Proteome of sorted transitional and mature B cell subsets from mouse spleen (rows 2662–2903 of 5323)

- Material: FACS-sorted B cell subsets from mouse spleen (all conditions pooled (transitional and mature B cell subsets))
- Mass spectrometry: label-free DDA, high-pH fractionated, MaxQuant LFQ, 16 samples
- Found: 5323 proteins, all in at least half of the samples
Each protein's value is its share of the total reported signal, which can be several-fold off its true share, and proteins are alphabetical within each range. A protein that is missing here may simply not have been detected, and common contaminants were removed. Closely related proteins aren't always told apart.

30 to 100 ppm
- Alpha-1,3/1,6-mannosyltransferase ALG2 (Alg2) [Q9DBE8]
- RNA demethylase ALKBH5 (Alkbh5) [Q3TSG4]
- Sodium/potassium-transporting ATPase subunit beta-3 (Atp1b3) [P97370]
- Lipid droplet-regulating VLDL assembly factor AUP1 (Aup1) [P70295]
- Transcription factor BTF3 (Btf3) [Q64152]
- Protein canopy homolog 2 (Cnpy2) [Q9QXT0]
- Bifunctional coenzyme A synthase (Coasy) [Q9DBL7]
- Dehydrogenase/reductase SDR family member 7 (Dhrs7) [Q9CXR1]
- DEAH (Asp-Glu-Ala-His) box polypeptide 37 (Dhx37) [Q6NZL1]
- Docking protein 1 (Dok1) [P97465]
- Epsin-1 (Epn1) [Q80VP1]
- DNA repair endonuclease XPF (Ercc4) [Q9QZD4]
- Exocyst complex component 4 (Exoc4) [O35382]
- Nuclease EXOG, mitochondrial (Exog) [Q8C163]
- Fatty acid-binding protein 5 (Fabp5) [Q05816]
- FAD synthase (Flad1) [Q8R123]
- General transcription factor IIIC, polypeptide 3 (Gtf3c3) [Q3TMP1]
- Hepatocyte growth factor-regulated tyrosine kinase substrate (Hgs) [Q99LI8]
- Importin-4 (Ipo4) [Q8VI75]
- Integrin alpha-4 (Itga4) [Q00651]
- RNA polymerase-associated protein LEO1 (Leo1) [Q5XJE5]
- Metastasis-associated protein MTA3 (Mta3) [Q924K8]
- Cytochrome c oxidase subunit 1 (Mtco1) [P00397]
- Non-SMC condensin I complex, subunit G (Ncapg) [E9PWG6]
- Oxysterol-binding protein-related protein 9 (Osbpl9) [A2A8Z1]
- Pterin-4-alpha-carbinolamine dehydratase 2 (Pcbd2) [Q9CZL5]
- Prefoldin subunit 5 (Pfdn5) [Q9WU28]
- Processing of precursor 1, ribonuclease P/MRP family, (S. cerevisiae) (Pop1) [Q9D4G5]
- Suppressor of SWI4 1 homolog (Ppan) [Q91YU8]
- Peptidyl-prolyl cis-trans isomerase G (Ppig) [A2AR02]
- Peptidyl-prolyl cis-trans isomerase-like 3 (Ppil3) [Q9D6L8]
- Ras association domain-containing protein 5 (Rassf5) [Q5EBH1]
- Ribonuclease H2 subunit C (Rnaseh2c) [Q9CQ18]
- Rotatin (Rttn) [Q8R4Y8]
- Mitochondrial inner membrane m-AAA protease component paraplegin (Spg7) [Q3ULF4]
- Serine palmitoyltransferase 2 (Sptlc2) [P97363]
- AMSH-like protease (Stambpl1) [Q76N33]
- STING ER exit protein (Steep1) [Q8VDP2]
- Transcription initiation factor TFIID subunit 5 (Taf5) [Q8C092]
- EKC/KEOPS complex subunit Tp53rkb (Tp53rkb) [Q99PW4]
- Ubiquitin conjugation factor E4 B (Ube4b) [Q9ES00]
- Ubiquitin-like protein 5 (Ubl5) [Q9EPV8]
- rRNA-processing protein UTP23 homolog (Utp23) [Q9CX11]
- WD repeat-containing protein 81 (Wdr81) [Q5ND34]
- ATPase WRNIP1 (Wrnip1) [Q91XU0]
- YTH domain-containing protein 1 (Ythdc1) [E9Q5K9]
- Zyxin (Zyx) [Q62523]

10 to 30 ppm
- Protein AATF (Aatf) [Q9JKX4]
- Alpha/beta hydrolase domain-containing protein 17B (Abhd17b) [Q7M759]
- Dolichyl-phosphate beta-glucosyltransferase (Alg5) [Q9DB25]
- Rho GTPase-activating protein 26 (Arhgap26) [Q6ZQ82]
- ADP-ribosylation factor-like protein 3 (Arl3) [Q9WUL7]
- Arf-GAP with SH3 domain, ANK repeat and PH domain-containing protein 1 (Asap1) [Q9QWY8]
- Autophagy protein 5 (Atg5) [Q99J83]
- ATP synthase F(1) complex subunit delta, mitochondrial (Atp5f1d) [Q9D3D9]
- ATPase inhibitor, mitochondrial (Atp5if1) [O35143]
- Phospholipid-transporting ATPase IA (Atp8a1) [P70704]
- Ataxin-10 (Atxn10) [P28658]
- Beta-1,4 N-acetylgalactosaminyltransferase 1 (B4galnt1) [Q09200]
- BRISC and BRCA1-A complex member 1 (Babam1) [Q3UI43]
- B-cell receptor-associated protein 29 (Bcap29) [Q61334]
- B-cell CLL/lymphoma 7 protein family member A (Bcl7a) [Q9CXE2]
- BolA-like protein 1 (Bola1) [Q9D8S9]
- Calcium-regulated heat stable protein 1 (Carhsp1) [Q9CR86]
- Caspase-2 (Casp2) [P29594]
- 3-oxoacyl-[acyl-carrier-protein] reductase (Cbr4) [Q91VT4]
- Coiled-coil domain-containing protein 134 (Ccdc134) [Q8C7V8]
- CD44 antigen (Cd44) [P15379]
- Cyclin-dependent kinase 5 (Cdk5) [P49615]
- CCAAT/enhancer-binding protein zeta (Cebpz) [P53569]
- Centromere protein C (Cenpc) [P49452]
- Centrosomal protein 43 (Cep43) [Q66JX5]
- Ceramide synthase 2 (Cers2) [Q924Z4]
- Cilia- and flagella-associated protein 20 (Cfap20) [Q8BTU1]
- Inhibitor of nuclear factor kappa-B kinase subunit alpha (Chuk) [Q60680]
- Anamorsin (Ciapin1) [Q8WTY4]
- CCR4-NOT transcription complex subunit 10 (Cnot10) [Q8BH15]
- CREB-regulated transcription coactivator 2 (Crtc2) [Q3U182]
- CTD small phosphatase-like protein 2 (Ctdspl2) [Q8BG15]
- Cathepsin B (Ctsb) [P10605]
- Lysosomal membrane ascorbate-dependent ferrireductase CYB561A3 (Cyb561a3) [Q6P1H1]
- Cytochrome b5 (Cyb5a) [P56395]
- Ubiquitin carboxyl-terminal hydrolase CYLD (Cyld) [Q80TQ2]
- Death domain-associated protein 6 (Daxx) [O35613]
- DDB1- and CUL4-associated factor 13 (Dcaf13) [Q6PAC3]
- DDB1- and CUL4-associated factor 7 (Dcaf7) [P61963]
- Putative hydrolase DDAH2 (Ddah2) [Q99LD8]
- Probable ATP-dependent RNA helicase DDX10 (Ddx10) [Q80Y44]
- ATP-dependent RNA helicase DDX3Y (Ddx3y) [Q62095]
- ATP-dependent RNA helicase DDX51 (Ddx51) [Q6P9R1]
- Decreased expression in renal and prostate cancer protein (Derpc) [P0CG14]
- D-glutamate cyclase, mitochondrial (Dglucy) [Q8BH86]
- DmX-like protein 1 (Dmxl1) [Q6PNC0]
- Enoyl-CoA delta isomerase 2 (Eci2) [Q9WUR2]
- Protein EFR3 homolog A (Efr3a) [Q8BG67]
- Histone-lysine N-methyltransferase EHMT1 (Ehmt1) [Q5DW34]
- Translation initiation factor eIF2B subunit gamma (Eif2b3) [B1AUN2]
- Translation initiation factor eIF2B subunit delta (Eif2b4) [Q61749]
- Translation initiation factor eIF2B subunit epsilon (Eif2b5) [Q8CHW4]
- ETS-related transcription factor Elf-2 (Elf2) [Q9JHC9]
- Engulfment and cell motility protein 2 (Elmo2) [Q8BHL5]
- ER membrane protein complex subunit 3 (Emc3) [Q99KI3]
- Endoplasmic reticulum membrane protein complex subunit 7 (Emc7) [Q9EP72]
- ER membrane protein complex subunit 8 (Emc8) [O70378]
- Histone acetyltransferase p300 (Ep300) [B2RWS6]
- General transcription and DNA repair factor IIH helicase/translocase subunit XPB (Ercc3) [P49135]
- ERO1-like protein alpha (Ero1a) [Q8R180]
- Protein EVI2B (Evi2b) [Q8VD58]
- Exocyst complex component 2 (Exoc2) [Q9D4H1]
- Exocyst complex component 7 (Exoc7) [O35250]
- FAS-associated factor 1 (Faf1) [P54731]
- Protein FAM162A (Fam162a) [Q9D6U8]
- Ferrochelatase, mitochondrial (Fech) [P22315]
- Formin-binding protein 4 (Fnbp4) [Q6ZQ03]
- GA-binding protein subunit beta-2 (Gabpb2) [P81069]
- 1,4-alpha-glucan-branching enzyme (Gbe1) [Q9D6Y9]
- GDP-D-glucose phosphorylase 1 (Gdpgp1) [Q3TLS3]
- General transcription factor 3C polypeptide 5 (Gtf3c5) [Q8R2T8]
- Histone acetyltransferase type B catalytic subunit (Hat1) [Q8BY71]
- Polyamine deacetylase HDAC10 (Hdac10) [Q6P3E7]
- 5'-deoxynucleotidase HDDC2 (Hddc2) [Q3SXD3]
- Beta-hexosaminidase subunit alpha (Hexa) [P29416]
- High mobility group protein 20A (Hmg20a) [Q9DC33]
- Intercellular adhesion molecule 2 (Icam2) [P35330]
- Integrator complex subunit 14 (Ints14) [Q8R3P6]
- Integrator complex subunit 8 (Ints8) [Q80V86]
- E3 ubiquitin-protein ligase Itchy (Itch) [Q8C863]
- Histone-lysine N-methyltransferase 2D (Kmt2d) [Q6PDK2]
- Protein KRI1 homolog (Kri1) [Q8VDQ9]
- Lysosome-associated membrane glycoprotein 1 (Lamp1) [P11438]
- MARCKS-related protein (Marcksl1) [P28667]
- MAU2 chromatid cohesion factor homolog (Mau2) [Q9D2X5]
- Mediator of RNA polymerase II transcription subunit 1 (Med1) [Q925J9]
- Mediator of RNA polymerase II transcription subunit 14 (Med14) [A2ABV5]
- Myocyte-specific enhancer factor 2D (Mef2d) [Q63943]
- Protein MEMO1 (Memo1) [Q91VH6]
- Mitochondrial fission factor (Mff) [Q6PCP5]
- Protein MIX23 (Mix23) [Q8R3Q6]
- Malonyl-CoA decarboxylase, mitochondrial (Mlycd) [Q99J39]
- Mitochondrial pyruvate carrier 2 (Mpc2) [Q9D023]
- Large ribosomal subunit protein bL21m (Mrpl21) [Q9D1N9]
- Small ribosomal subunit protein mS34 (Mrps34) [Q9JIK9]
- Small ribosomal subunit protein uS9m (Mrps9) [Q9D7N3]
- NADH-ubiquinone oxidoreductase chain 4 (Mtnd4) [P03911]
- SH2/SH3 adapter protein Nck1 (Nck1) [Q99M51]
- Nuclear receptor corepressor 2 (Ncor2) [Q9WU42]
- Nucleoporin NDC1 (Ndc1) [Q8VCB1]
- E3 ubiquitin-protein ligase NEDD4-like (Nedd4l) [Q8CFI0]
- Endonuclease 8-like 1 (Neil1) [Q8K4Q6]
- Nuclear factor related to kappa-B-binding protein (Nfrkb) [Q6PIJ4]
- Nuclear transcription factor Y subunit beta (Nfyb) [P63139]
- Neurolysin, mitochondrial (Nln) [Q91YP2]
- Nucleoside diphosphate kinase 3 (Nme3) [Q9WV85]
- Nucleolar protein 11 (Nol11) [Q8BJW5]
- Nurim (Nrm) [Q8VC65]
- Sterol-4-alpha-carboxylate 3-dehydrogenase, decarboxylating (Nsdhl) [Q9R1J0]
- Protein FAN (Nsmaf) [O35242]
- Non-structural maintenance of chromosomes element 4 (Nsmce4a) [G3XA30]
- Diphosphoinositol polyphosphate phosphohydrolase 1 (Nudt3) [Q9JI46]
- Oxysterol-binding protein-related protein 11 (Osbpl11) [Q8CI95]
- Peroxisomal N(1)-acetyl-spermine/spermidine oxidase (Paox) [Q8C0L6]
- [Pyruvate dehydrogenase (acetyl-transferring)] kinase isozyme 1, mitochondrial (Pdk1) [Q8BFP9]
- Prefoldin subunit 4 (Pfdn4) [E9Q6U4]
- Histone lysine demethylase PHF8 (Phf8) [Q80TJ7]
- Phosphatidylinositol 4-kinase beta (Pi4kb) [Q8BKC8]
- Phosphatidylinositol 5-phosphate 4-kinase type-2 gamma (Pip4k2c) [Q91XU3]
- DNA polymerase delta subunit 3 (Pold3) [Q9EQ28]
- DNA-directed RNA polymerase I subunit RPA1 (Polr1a) [O35134]
- Serum paraoxonase/arylesterase 2 (Pon2) [Q62086]
- Phosphopantothenate--cysteine ligase (Ppcs) [Q8VDG5]
- E3 ubiquitin-protein ligase PPP1R11 (Ppp1r11) [Q8K1L5]
- Serine/threonine-protein phosphatase 2A 56 kDa regulatory subunit gamma isoform (Ppp2r5c) [Q60996]
- Lysosomal Pro-X carboxypeptidase (Prcp) [Q7TMR0]
- DNA primase large subunit (Prim2) [P33610]
- PRKR-interacting protein 1 (Prkrip1) [Q9CWV6]
- 26S proteasome non-ATPase regulatory subunit 10 (Psmd10) [Q9Z2X2]
- Periodic tryptophan protein 2 homolog (Pwp2) [Q8BU03]
- Ras-related protein Rab-43 (Rab43) [Q8CG50]
- Ras-related protein Rab-9A (Rab9a) [Q9R0M6]
- Probable arginine--tRNA ligase, mitochondrial (Rars2) [Q3U186]
- RNA-binding protein 33 (Rbm33) [Q9CXK9]
- RNA 3'-terminal phosphate cyclase-like protein (Rcl1) [Q9JJT0]
- ATP-dependent DNA helicase Q1 (Recql) [Q9Z129]
- Mitochondrial Rho GTPase 2 (Rhot2) [Q8JZN7]
- Receptor-interacting serine/threonine-protein kinase 1 (Ripk1) [Q60855]
- E3 ubiquitin-protein ligase RING2 (Rnf2) [Q9CQJ4]
- Protein XRP2 (Rp2) [Q9EPK2]
- Small COPII coat GTPase SAR1A (Sar1a) [P36536]
- N-terminal kinase-like protein (Scyl1) [Q9EQC5]
- Protein sel-1 homolog 1 (Sel1l) [Q9Z2G6]
- Selenoprotein F (Selenof) [Q9ERR7]
- Thioredoxin reductase-like selenoprotein T (Selenot) [P62342]
- NAD-dependent protein deacetylase sirtuin-2 (Sirt2) [Q8VDQ8]
- Sodium/nucleoside cotransporter 2 (Slc28a2) [O88627]
- Amino acid transporter heavy chain SLC3A2 (Slc3a2) [P10852]
- Schlafen family member 5 (Slfn5) [Q8CBA2]
- Pre-mRNA-splicing factor SLU7 (Slu7) [Q8BHJ9]
- Mothers against decapentaplegic homolog 2 (Smad2) [Q62432]
- Stromal membrane-associated protein 1 (Smap1) [Q91VZ6]
- SWI/SNF-related matrix-associated actin-dependent regulator of chromatin subfamily A-like protein 1 (Smarcal1) [Q8BJL0]
- U2 small nuclear ribonucleoprotein B'' (Snrpb2) [Q9CQI7]
- Sorting nexin-17 (Snx17) [Q8BVL3]
- Sorting nexin-30 (Snx30) [Q8CE50]
- Sterol O-acyltransferase 1 (Soat1) [Q61263]
- Maspardin (Spg21) [Q9CQC8]
- SPRY domain-containing protein 4 (Spryd4) [Q91WK1]
- Syntaxin-binding protein 3 (Stxbp3) [Q60770]
- SUZ RNA-binding domain-containing (Szrd1) [Q6NXN1]
- Phosphatidate cytidylyltransferase, mitochondrial (Tamm41) [Q3TUH1]
- Tubulin-specific chaperone C (Tbcc) [Q8VCN9]
- F-box-like/WD repeat-containing protein TBL1X (Tbl1x) [Q9QXE7]
- THO complex subunit 7 homolog (Thoc7) [Q7TMY4]
- Transmembrane protein 209 (Tmem209) [Q8BRG8]
- Transmembrane protein 214 (Tmem214) [Q8BM55]
- Trafficking protein particle complex subunit 12 (Trappc12) [Q8K2L8]
- Trafficking protein particle complex subunit 6B (Trappc6b) [Q9D289]
- E3 ubiquitin-protein ligase TRIM65 (Trim65) [Q8BFW4]
- tRNA (guanine(37)-N(1))-methyltransferase (Trmt5) [Q9D0C4]
- tRNA (adenine(58)-N(1))-methyltransferase catalytic subunit TRMT61A (Trmt61a) [Q80XC2]
- Tumor susceptibility gene 101 protein (Tsg101) [Q61187]
- Ubiquitin-like modifier-activating enzyme 5 (Uba5) [Q8VE47]
- Ubiquitin domain-containing protein UBFD1 (Ubfd1) [Q78JW9]
- E3 ubiquitin-protein ligase UBR1 (Ubr1) [O70481]
- UBX domain-containing protein 6 (Ubxn6) [Q99PL6]
- BRCA1-A complex subunit RAP80 (Uimc1) [Q5U5Q9]
- Protein unc-119 homolog B (Unc119b) [Q8C4B4]
- Uracil phosphoribosyltransferase homolog (Uprt) [B1AVZ0]
- Ubiquitin carboxyl-terminal hydrolase 25 (Usp25) [P57080]
- Something about silencing protein 10 (Utp3) [Q9JI13]
- U3 small nucleolar RNA-associated protein 6 homolog (Utp6) [Q8VCY6]
- Vesicle-associated membrane protein 3 (Vamp3) [P63024]
- Vesicle-associated membrane protein 7 (Vamp7) [P70280]
- Guanine nucleotide exchange factor VAV2 (Vav2) [Q60992]
- Spermatogenesis-defective protein 39 homolog (Vipas39) [Q8BGQ1]
- Vacuolar protein sorting-associated protein 45 (Vps45) [P97390]
- WD repeat-containing protein 70 (Wdr70) [Q3TWF6]
- WD repeat-containing protein 74 (Wdr74) [Q8VCG3]
- DNA repair protein complementing XP-C cells homolog (Xpc) [P51612]
- YTH domain-containing family protein 2 (Ythdf2) [Q91YT7]
- Zinc finger matrin-type protein 2 (Zmat2) [Q9CPW7]
- Zinc finger protein 593 (Znf593) [Q9DB42]
- Zinc finger protein 800 (Znf800) [Q0VEE6]